== Bacillus subtilis Flotillin-like protein FloT (floT) ==

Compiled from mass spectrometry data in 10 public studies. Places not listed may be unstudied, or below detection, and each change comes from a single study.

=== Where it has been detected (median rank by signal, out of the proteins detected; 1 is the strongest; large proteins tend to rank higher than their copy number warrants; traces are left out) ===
cultured cells [no. 410 of 1600 (7 studies, 220 to 1100)]
pellicle biofilm [no. 640 of 2500 (1 study)]
spores [no. 900 of 1500 (2 studies, 890 to 910)]

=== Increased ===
75 g/L surfactin (10 min) vs untreated — Bacillus subtilis strain 168 (KM0) cells grown in mineral salt medium — 2.1x (n=3)
3% ethanol (60 min) vs untreated — Bacillus subtilis PY79 wild-type cells — 12x (n=3)
3% ethanol (60 min) vs untreated, in stressosome deletion strain — Bacillus subtilis PY79 cells with clean deletion of rsbRA-rsbS and all other stressosome components — 10x (n=3)
3% ethanol (60 min) vs untreated, in rsbRA/rsbS stop-codon strain — Bacillus subtilis PY79 cells with stop codons in rsbRA and rsbS and deletion of other stressosome components — 6.3x (n=3)
transition phase vs late exponential phase, wild type — Bacillus subtilis 168 cells grown in LB — 6x (n=4)
20 h vs 8 h of biofilm growth — pellicle biofilm of Bacillus subtilis NCIB 3610 — 4.9x (n=3)
32 h vs 8 h of biofilm growth — pellicle biofilm of Bacillus subtilis NCIB 3610 — 6.9x (n=3)